**ACT1 (Actin) in Saccharomyces cerevisiae [P60010]**

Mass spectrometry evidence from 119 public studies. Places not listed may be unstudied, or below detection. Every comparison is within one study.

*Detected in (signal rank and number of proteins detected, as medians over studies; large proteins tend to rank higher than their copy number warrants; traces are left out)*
meiotic cells [rank 31 of 2600 (1 study)]
colonies [rank 32 of 2500 (1 study)]
cultured cells [rank 40 of 2800 (97 studies, middle half 26 to 73)]
yeast bread (Triticum aestivum with Saccharomyces cerevisiae) [rank 370 of 1400 (1 study)]

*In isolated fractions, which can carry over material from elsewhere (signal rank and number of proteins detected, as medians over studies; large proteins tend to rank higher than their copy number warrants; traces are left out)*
cultured cells, nucleus [rank 29 of 3400 (2 studies, 19 to 39)]
cultured cells, soluble fraction [rank 28 of 2200 (4 studies, 13 to 51)]
cultured cells, cytosol [rank 63 of 2600 (1 study)]
cultured cells, 1,000 g pellet [rank 92 of 3900 (1 study)]
cultured cells, insoluble fraction [rank 95 of 3000 (2 studies, 67 to 120)]
cultured cells, 3,000 g pellet [rank 110 of 3900 (1 study)]
cultured cells, chromatin [rank 130 of 4300 (2 studies, 82 to 170)]
cultured cells, 6,000 g pellet [rank 120 of 4000 (1 study)]
cultured cells, 12,000 g pellet [rank 120 of 3600 (1 study)]
cultured cells, polysome fraction F2 (disomes) [rank 69 of 920 (1 study)]
cultured cells, monosome fraction F1 [rank 72 of 1000 (1 study)]
cultured cells, vacuoles [rank 96 of 1600 (4 studies, 66 to 170)]
cultured cells, 24,000 g pellet [rank 150 of 3400 (1 study)]
cultured cells, pellet fraction (high molecular weight complexes) [rank 82 of 830 (1 study)]
cultured cells, mitochondria [rank 150 of 2700 (6 studies, 42 to 250)]
cultured cells, polysome fraction F3 [rank 87 of 840 (1 study)]
cultured cells, polysome fraction F4 [rank 95 of 810 (1 study)]
cultured cells, heavy polysome fraction F5 [rank 89 of 680 (1 study)]
cultured cells, ribosomes [rank 150 of 1900 (1 study)]
cultured cells, 78,000 g pellet [rank 250 of 2800 (1 study)]
cultured cells, vacuolar membrane [rank 560 of 2600 (1 study)]
cultured cells, crude membranes [rank 780 of 3500 (1 study)]

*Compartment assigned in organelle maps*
actin-associated [yeast cells]
actin cytoskeleton [yeast cells]

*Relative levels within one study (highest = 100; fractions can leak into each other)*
fractions of cultured cells: whole 100, ER membranes, Rtn1 immunoisolation 25, crude membranes 23, carbonate-washed membranes 23
fractions of cultured cells: cytosol 100, 1,000 g pellet 60, 3,000 g pellet 47, 6,000 g pellet 33, down to 78,000 g pellet 11

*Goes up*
soluble fraction of Saccharomyces cerevisiae cultures; 46 °C for 30 min vs 25 °C: 1.6-fold (n=3)
mitochondria isolated from Saccharomyces cerevisiae YPH499 cells; 37 °C vs 23 °C in wild type: 1.7-fold (n=4)

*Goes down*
sucrose gradient fractions of formaldehyde-crosslinked cytoplasmic extracts from Saccharomyces cerevisiae BY4741 cells; 0.45 mM H2O2 (15 min) vs untreated, monosome fraction: 1.5-fold (n=4)

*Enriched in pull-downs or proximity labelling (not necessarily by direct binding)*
anti-GFP pull-downs from Saccharomyces cerevisiae cells; GFP-Psf2 pull-down vs untagged control, hydroxyurea-arrested S phase: 3.1-fold (n=3)
anti-GFP pull-downs from phosphate-starved Saccharomyces cerevisiae cells; GFP-Atg11 pull-down vs GFP alone: 2.2-fold (n=4)

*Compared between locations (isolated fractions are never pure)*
high-speed sedimentation fractions of cross-linked lysate of Saccharomyces cerevisiae cells expressing Myc-tagged Tpk3; pellet vs supernatant fraction, unstressed: 3.1-fold lower (n=3)
Saccharomyces cerevisiae cells expressing Elo3 bait grown in SCD complete medium; Elo3-isolated ER membranes vs whole cell lysate: 2.4-fold lower (n=3)
Saccharomyces cerevisiae cells expressing Rtn1 bait grown in SCD complete medium; Rtn1-isolated ER membranes vs whole cell lysate: 1.9-fold lower (n=3)

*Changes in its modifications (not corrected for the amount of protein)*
S368 phosphorylation (P60010): Saccharomyces cerevisiae cells grown in SD medium; 8 days of starvation vs exponential growth, both untreated: quantified only in day 8 untreated (n=3)
T203 phosphorylation (P60010): Saccharomyces cerevisiae wild-type cells grown in synthetic dextrose complete medium; nitrogen starvation vs exponential growth, wild type: 1.8-fold higher (n=6)
Y198 phosphorylation (P60010): Saccharomyces cerevisiae wild-type cells grown in synthetic dextrose complete medium; nitrogen starvation vs exponential growth, wild type: 2.6-fold higher (n=6)